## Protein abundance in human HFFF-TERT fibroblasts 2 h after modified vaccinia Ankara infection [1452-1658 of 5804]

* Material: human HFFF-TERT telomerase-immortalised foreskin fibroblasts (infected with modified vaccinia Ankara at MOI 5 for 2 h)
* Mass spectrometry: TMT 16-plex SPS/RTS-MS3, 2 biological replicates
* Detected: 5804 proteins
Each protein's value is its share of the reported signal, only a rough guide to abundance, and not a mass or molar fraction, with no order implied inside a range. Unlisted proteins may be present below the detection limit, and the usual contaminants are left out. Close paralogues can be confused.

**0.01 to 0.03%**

| gene | accession | name | matched species |
| --- | --- | --- | --- |
| ABCF3 | Q9NUQ8 | ATP-binding cassette sub-family F member 3 | Homo sapiens |
| ACAA2 | P42765 | 3-ketoacyl-CoA thiolase, mitochondrial | Homo sapiens |
| ACAD9 | Q9H845 | Complex I assembly factor ACAD9, mitochondrial | Homo sapiens |
| ACAM3000_MVA_082 | Q6J3E8 | Protein OPG097 | Vaccinia virus |
| ACAM3000_MVA_085 | Q6J3E5 | Virion protein | Vaccinia virus |
| ACAP2 | Q15057 | Arf-GAP with coiled-coil, ANK repeat and PH domain-containing protein 2 | Homo sapiens |
| ACAT2 | Q9BWD1 | Acetyl-CoA acetyltransferase, cytosolic | Homo sapiens |
| ADD1 | P35611 | Alpha-adducin | Homo sapiens |
| AFAP1 | Q8N556 | Actin filament-associated protein 1 | Homo sapiens |
| AFG2A | Q8NB90 | ATPase family gene 2 protein homolog A | Homo sapiens |
| AGPS | O00116 | Alkyldihydroxyacetonephosphate synthase, peroxisomal | Homo sapiens |
| AKAP11 | Q9UKA4 | A-kinase anchor protein 11 | Homo sapiens |
| ALYREF | Q86V81 | THO complex subunit 4 | Homo sapiens |
| ANKFY1 | Q9P2R3 | Rabankyrin-5 | Homo sapiens |
| ANP32E | Q9BTT0 | Acidic leucine-rich nuclear phosphoprotein 32 family member E | Homo sapiens |
| AP1M1 | Q9BXS5 | AP-1 complex subunit mu-1 | Homo sapiens |
| AP2S1 | P53680 | AP-2 complex subunit sigma | Homo sapiens |
| ARFGEF1 | Q9Y6D6 | Brefeldin A-inhibited guanine nucleotide-exchange protein 1 | Homo sapiens |
| ARHGAP17 | Q68EM7 | Rho GTPase-activating protein 17 | Homo sapiens |
| ARL8B | Q9NVJ2 | ADP-ribosylation factor-like protein 8B | Homo sapiens |
| ARMT1 | Q9H993 | Damage-control phosphatase ARMT1 | Homo sapiens |
| ATAD3A | Q9NVI7 | ATPase family AAA domain-containing protein 3A | Homo sapiens |
| ATAD3B | Q5T9A4 | ATPase family AAA domain-containing protein 3B | Homo sapiens |
| ATP13A1 | Q9HD20 | Endoplasmic reticulum transmembrane helix translocase | Homo sapiens |
| ATP1A3 | P13637 | Sodium/potassium-transporting ATPase subunit alpha-3 | Homo sapiens |
| ATP5ME | P56385 | ATP synthase F(0) complex subunit e, mitochondrial | Homo sapiens |
| BICD2 | Q8TD16 | Protein bicaudal D homolog 2 | Homo sapiens |
| BSG | P35613 | Basigin | Homo sapiens |
| BTF3L4 | Q96K17 | Transcription factor BTF3 homolog 4 | Homo sapiens |
| CARM1 | Q86X55 | Histone-arginine methyltransferase CARM1 | Homo sapiens |
| CBX1 | P83916 | Chromobox protein homolog 1 | Homo sapiens |
| CDC27 | P30260 | Cell division cycle protein 27 homolog | Homo sapiens |
| CDC42BPB | Q9Y5S2 | Serine/threonine-protein kinase MRCK beta | Homo sapiens |
| CDH2 | P19022 | Cadherin-2 | Homo sapiens |
| CDK2 | P24941 | Cyclin-dependent kinase 2 | Homo sapiens |
| CHD3 | Q12873 | Chromodomain-helicase-DNA-binding protein 3 | Homo sapiens |
| CHMP1A | Q9HD42 | Charged multivesicular body protein 1a | Homo sapiens |
| CLINT1 | Q14677 | Clathrin interactor 1 | Homo sapiens |
| CLIP2 | Q9UDT6 | CAP-Gly domain-containing linker protein 2 | Homo sapiens |
| CNN1 | P51911 | Calponin-1 | Homo sapiens |
| COL14A1 | Q05707 | Collagen alpha-1(XIV) chain | Homo sapiens |
| COL18A1 | P39060 | Collagen alpha-1(XVIII) chain | Homo sapiens |
| COX5A | P20674 | Cytochrome c oxidase subunit 5A, mitochondrial | Homo sapiens |
| CPSF3 | Q9UKF6 | Cleavage and polyadenylation specificity factor subunit 3 | Homo sapiens |
| CRABP2 | P29373 | Cellular retinoic acid-binding protein 2 | Homo sapiens |
| CSNK1A1 | P48729 | Casein kinase I isoform alpha | Homo sapiens |
| CTNNBL1 | Q8WYA6 | Beta-catenin-like protein 1 | Homo sapiens |
| CTSA | P10619 | Lysosomal protective protein | Homo sapiens |
| CUTA | O60888 | Protein CutA | Homo sapiens |
| CYB5R2 | Q6BCY4 | NADH-cytochrome b5 reductase 2 | Homo sapiens |
| DAZAP1 | Q96EP5 | DAZ-associated protein 1 | Homo sapiens |
| DCTN3 | O75935 | Dynactin subunit 3 | Homo sapiens |
| DCTN4 | Q9UJW0 | Dynactin subunit 4 | Homo sapiens |
| DDB2 | Q92466 | DNA damage-binding protein 2 | Homo sapiens |
| DDR2 | Q16832 | Discoidin domain-containing receptor 2 | Homo sapiens |
| DERA | Q9Y315 | Deoxyribose-phosphate aldolase | Homo sapiens |
| DNAJB11 | Q9UBS4 | DnaJ homolog subfamily B member 11 | Homo sapiens |
| DNMBP | Q6XZF7 | Dynamin-binding protein | Homo sapiens |
| DOCK7 | Q96N67 | Dedicator of cytokinesis protein 7 | Homo sapiens |
| DYNC1LI2 | O43237 | Cytoplasmic dynein 1 light intermediate chain 2 | Homo sapiens |
| EHBP1 | Q8NDI1 | EH domain-binding protein 1 | Homo sapiens |
| EIF1AX | P47813 | Eukaryotic translation initiation factor 1A, X-chromosomal | Homo sapiens |
| EIF4H | Q15056 | Eukaryotic translation initiation factor 4H | Homo sapiens |
| ELP1 | O95163 | Elongator complex protein 1 | Homo sapiens |
| EML4 | Q9HC35 | Echinoderm microtubule-associated protein-like 4 | Homo sapiens |
| ERCC6L | Q2NKX8 | DNA excision repair protein ERCC-6-like | Homo sapiens |
| ESF1 | Q9H501 | ESF1 homolog | Homo sapiens |
| EXOC1 | Q9NV70 | Exocyst complex component 1 | Homo sapiens |
| EXOC2 | Q96KP1 | Exocyst complex component 2 | Homo sapiens |
| FAHD1 | Q6P587 | Oxaloacetate tautomerase FAHD1, mitochondrial | Homo sapiens |
| FARSA | Q9Y285 | Phenylalanine--tRNA ligase alpha subunit | Homo sapiens |
| FBLN2 | P98095 | Fibulin-2 | Homo sapiens |
| FIP1L1 | Q6UN15 | Pre-mRNA 3'-end-processing factor FIP1 | Homo sapiens |
| GATD3 | P0DPI2 | Glutamine amidotransferase-like class 1 domain-containing protein 3, mitochondrial | Homo sapiens |
| GBA1 | P04062 | Lysosomal acid glucosylceramidase | Homo sapiens |
| GBP1 | P32455 | Guanylate-binding protein 1 | Homo sapiens |
| GCLM | P48507 | Glutamate--cysteine ligase regulatory subunit | Homo sapiens |
| GIGYF2 | Q6Y7W6 | GRB10-interacting GYF protein 2 | Homo sapiens |
| GMFB | P60983 | Glia maturation factor beta | Homo sapiens |
| GNG12 | Q9UBI6 | Guanine nucleotide-binding protein G(I)/G(S)/G(O) subunit gamma-12 | Homo sapiens |
| GPS1 | Q13098 | COP9 signalosome complex subunit 1 | Homo sapiens |
| H2AZ2 | Q71UI9 | Histone H2A.V | Homo sapiens |
| HEBP1 | Q9NRV9 | Heme-binding protein 1 | Homo sapiens |
| HMBS | P08397 | Porphobilinogen deaminase | Homo sapiens |
| HMGB2 | P26583 | High mobility group protein B2 | Homo sapiens |
| HMGB3 | O15347 | High mobility group protein B3 | Homo sapiens |
| HMGN1 | P05114 | Non-histone chromosomal protein HMG-14 | Homo sapiens |
| HNRNPA0 | Q13151 | Heterogeneous nuclear ribonucleoprotein A0 | Homo sapiens |
| HOMER3 | Q9NSC5 | Homer protein homolog 3 | Homo sapiens |
| IMPA1 | P29218 | Inositol monophosphatase 1 | Homo sapiens |
| INPP4B | O15327 | Inositol polyphosphate 4-phosphatase type II | Homo sapiens |
| INPPL1 | O15357 | Phosphatidylinositol 3,4,5-trisphosphate 5-phosphatase 2 | Homo sapiens |
| ITGA4 | P13612 | Integrin alpha-4 | Homo sapiens |
| KIF2A | O00139 | Kinesin-like protein KIF2A | Homo sapiens |
| KRR1 | Q13601 | KRR1 small subunit processome component homolog | Homo sapiens |
| LANCL2 | Q9NS86 | LanC-like protein 2 | Homo sapiens |
| LIMS1 | P48059 | LIM and senescent cell antigen-like-containing domain protein 1 | Homo sapiens |
| LNPEP | Q9UIQ6 | Leucyl-cystinyl aminopeptidase | Homo sapiens |
| LUC7L3 | O95232 | Luc7-like protein 3 | Homo sapiens |
| LUZP1 | Q86V48 | Leucine zipper protein 1 | Homo sapiens |
| MAPK3 | P27361 | Mitogen-activated protein kinase 3 | Homo sapiens |
| MCTS1 | Q9ULC4 | Malignant T-cell-amplified sequence 1 | Homo sapiens |
| MRPL11 | Q9Y3B7 | Large ribosomal subunit protein uL11m | Homo sapiens |
| MRPL14 | Q6P1L8 | Large ribosomal subunit protein uL14m | Homo sapiens |
| MTPN | P58546 | Myotrophin | Homo sapiens |
| MVA047 | O57183 | 11k DNA binding phosphoprotein | Vaccinia virus |
| MVA142 | O57234 | Putative 14.4k protein | Vaccinia virus |
| MVA147 | O57238 | EEV membrane protein | Vaccinia virus |
| MYCBP2 | O75592 | E3 ubiquitin-protein ligase MYCBP2 | Homo sapiens |
| MYPN | Q86TC9 | Myopalladin | Homo sapiens |
| NAGK | Q9UJ70 | N-acetyl-D-glucosamine kinase | Homo sapiens |
| NAXE | Q8NCW5 | NAD(P)H-hydrate epimerase | Homo sapiens |
| NBAS | A2RRP1 | NBAS subunit of NRZ tethering complex | Homo sapiens |
| NCAPH | Q15003 | Condensin complex subunit 2 | Homo sapiens |
| NDUFA9 | Q16795 | NADH dehydrogenase [ubiquinone] 1 alpha subcomplex subunit 9, mitochondrial | Homo sapiens |
| NEFH | P12036 | Neurofilament heavy polypeptide | Homo sapiens |
| NLN | Q9BYT8 | Neurolysin, mitochondrial | Homo sapiens |
| NPC2 | P61916 | NPC intracellular cholesterol transporter 2 | Homo sapiens |
| NRAS | P01111 | GTPase NRas | Homo sapiens |
| NT5C3A | Q9H0P0 | Cytosolic 5'-nucleotidase 3A | Homo sapiens |
| NUDCD1 | Q96RS6 | NudC domain-containing protein 1 | Homo sapiens |
| NUP37 | Q8NFH4 | Nucleoporin Nup37 | Homo sapiens |
| NUP88 | Q99567 | Nuclear pore complex protein Nup88 | Homo sapiens |
| OPG198 | O57259 | Pseudokinase OPG198 | Vaccinia virus |
| OSBP | P22059 | Oxysterol-binding protein 1 | Homo sapiens |
| OSBPL8 | Q9BZF1 | Oxysterol-binding protein-related protein 8 | Homo sapiens |
| PACS1 | Q6VY07 | Phosphofurin acidic cluster sorting protein 1 | Homo sapiens |
| PAK3 | O75914 | Serine/threonine-protein kinase PAK 3 | Homo sapiens |
| PCNP | Q8WW12 | PEST proteolytic signal-containing nuclear protein | Homo sapiens |
| PDCD10 | Q9BUL8 | Programmed cell death protein 10 | Homo sapiens |
| PDIA5 | Q14554 | Protein disulfide-isomerase A5 | Homo sapiens |
| PFDN6 | O15212 | Prefoldin subunit 6 | Homo sapiens |
| PKN2 | Q16513 | Serine/threonine-protein kinase N2 | Homo sapiens |
| PLCB3 | Q01970 | 1-phosphatidylinositol 4,5-bisphosphate phosphodiesterase beta-3 | Homo sapiens |
| PMPCB | O75439 | Mitochondrial-processing peptidase subunit beta | Homo sapiens |
| POLR2A | P24928 | DNA-directed RNA polymerase II subunit RPB1 | Homo sapiens |
| PPP1R18 | Q6NYC8 | Phostensin | Homo sapiens |
| PPP2R2A | P63151 | Serine/threonine-protein phosphatase 2A 55 kDa regulatory subunit B alpha isoform | Homo sapiens |
| PPP6R3 | Q5H9R7 | Serine/threonine-protein phosphatase 6 regulatory subunit 3 | Homo sapiens |
| PRKCA | P17252 | Protein kinase C alpha type | Homo sapiens |
| PRPF4 | O43172 | U4/U6 small nuclear ribonucleoprotein Prp4 | Homo sapiens |
| PSMB1 | P20618 | Proteasome subunit beta type-1 | Homo sapiens |
| PSMG2 | Q969U7 | Proteasome assembly chaperone 2 | Homo sapiens |
| PSPC1 | Q8WXF1 | Paraspeckle component 1 | Homo sapiens |
| RABEP1 | Q15276 | Rab GTPase-binding effector protein 1 | Homo sapiens |
| RAC1 | P63000 | Ras-related C3 botulinum toxin substrate 1 | Homo sapiens |
| RAD21 | O60216 | Double-strand-break repair protein rad21 homolog | Homo sapiens |
| RAP1B | P61224 | Ras-related protein Rap-1b | Homo sapiens |
| RBM8A | Q9Y5S9 | RNA-binding protein 8A | Homo sapiens |
| RCN2 | Q14257 | Reticulocalbin-2 | Homo sapiens |
| RIC8A | Q9NPQ8 | Chaperone Ric-8A | Homo sapiens |
| RIF1 | Q5UIP0 | Telomere-associated protein RIF1 | Homo sapiens |
| RNF213 | Q63HN8 | E3 ubiquitin-protein ligase RNF213 | Homo sapiens |
| RNMT | O43148 | mRNA cap guanine-N(7) methyltransferase | Homo sapiens |
| RPL26L1 | Q9UNX3 | Ribosomal protein uL24-like | Homo sapiens |
| RPL35 | P42766 | Large ribosomal subunit protein uL29 | Homo sapiens |
| RPL7L1 | Q6DKI1 | Ribosomal protein uL30-like | Homo sapiens |
| RRAS2 | P62070 | Ras-related protein R-Ras2 | Homo sapiens |
| RTCA | O00442 | RNA 3'-terminal phosphate cyclase | Homo sapiens |
| RUFY1 | Q96T51 | RUN and FYVE domain-containing protein 1 | Homo sapiens |
| SAMHD1 | Q9Y3Z3 | Deoxynucleoside triphosphate triphosphohydrolase SAMHD1 | Homo sapiens |
| SART1 | O43290 | U4/U6.U5 tri-snRNP-associated protein 1 | Homo sapiens |
| SDCBP | O00560 | Syntenin-1 | Homo sapiens |
| SDHA | P31040 | Succinate dehydrogenase [ubiquinone] flavoprotein subunit, mitochondrial | Homo sapiens |
| SLC25A1 | P53007 | Tricarboxylate transport protein, mitochondrial | Homo sapiens |
| SLC25A12 | O75746 | Electrogenic aspartate/glutamate antiporter SLC25A12, mitochondrial | Homo sapiens |
| SLC25A6 | P12236 | ADP/ATP translocase 3 | Homo sapiens |
| SNX2 | O60749 | Sorting nexin-2 | Homo sapiens |
| SON | P18583 | Protein SON | Homo sapiens |
| SPAG9 | O60271 | C-Jun-amino-terminal kinase-interacting protein 4 | Homo sapiens |
| SPTBN2 | O15020 | Spectrin beta chain, non-erythrocytic 2 | Homo sapiens |
| SPTBN4 | Q9H254 | Spectrin beta chain, non-erythrocytic 4 | Homo sapiens |
| SPTLC2 | O15270 | Serine palmitoyltransferase 2 | Homo sapiens |
| SRI | P30626 | Sorcin | Homo sapiens |
| SRP19 | P09132 | Signal recognition particle 19 kDa protein | Homo sapiens |
| STAG2 | Q8N3U4 | Cohesin subunit SA-2 | Homo sapiens |
| STK24 | Q9Y6E0 | Serine/threonine-protein kinase 24 | Homo sapiens |
| STK38 | Q15208 | Serine/threonine-protein kinase 38 | Homo sapiens |
| STK39 | Q9UEW8 | STE20/SPS1-related proline-alanine-rich protein kinase | Homo sapiens |
| STX5 | Q13190 | Syntaxin-5 | Homo sapiens |
| SYAP1 | Q96A49 | Synapse-associated protein 1 | Homo sapiens |
| SYMPK | Q92797 | Symplekin | Homo sapiens |
| SYNE3 | Q6ZMZ3 | Nesprin-3 | Homo sapiens |
| TAOK3 | Q9H2K8 | Serine/threonine-protein kinase TAO3 | Homo sapiens |
| TGFB1I1 | O43294 | Transforming growth factor beta-1-induced transcript 1 protein | Homo sapiens |
| TK1 | P04183 | Thymidine kinase, cytosolic | Homo sapiens |
| TMED2 | Q15363 | Transmembrane emp24 domain-containing protein 2 | Homo sapiens |
| TMED9 | Q9BVK6 | Transmembrane emp24 domain-containing protein 9 | Homo sapiens |
| TMEM214 | Q6NUQ4 | Transmembrane protein 214 | Homo sapiens |
| TOR1A | O14656 | Torsin-1A | Homo sapiens |
| TSG101 | Q99816 | Tumor susceptibility gene 101 protein | Homo sapiens |
| TSN | Q15631 | Translin | Homo sapiens |
| TUBB1 | Q9H4B7 | Tubulin beta-1 chain | Homo sapiens |
| UBA5 | Q9GZZ9 | Ubiquitin-like modifier-activating enzyme 5 | Homo sapiens |
| UBE2V1 | Q13404 | Ubiquitin-conjugating enzyme E2 variant 1 | Homo sapiens |
| UCHL5 | Q9Y5K5 | Ubiquitin carboxyl-terminal hydrolase isozyme L5 | Homo sapiens |
| UFM1 | P61960 | Ubiquitin-fold modifier 1 | Homo sapiens |
| UTP20 | O75691 | Small subunit processome component 20 homolog | Homo sapiens |
| VPS13C | Q709C8 | Intermembrane lipid transfer protein VPS13C | Homo sapiens |
| VPS53 | Q5VIR6 | Vacuolar protein sorting-associated protein 53 homolog | Homo sapiens |
| WDHD1 | O75717 | WD repeat and HMG-box DNA-binding protein 1 | Homo sapiens |
| WDR75 | Q8IWA0 | WD repeat-containing protein 75 | Homo sapiens |
| XPO5 | Q9HAV4 | Exportin-5 | Homo sapiens |
| ZFR | Q96KR1 | Zinc finger RNA-binding protein | Homo sapiens |
| ZNF638 | Q14966 | Zinc finger protein 638 | Homo sapiens |
| ZPR1 | O75312 | Zinc finger protein ZPR1 | Homo sapiens |
| ZRANB2 | O95218 | Zinc finger Ran-binding domain-containing protein 2 | Homo sapiens |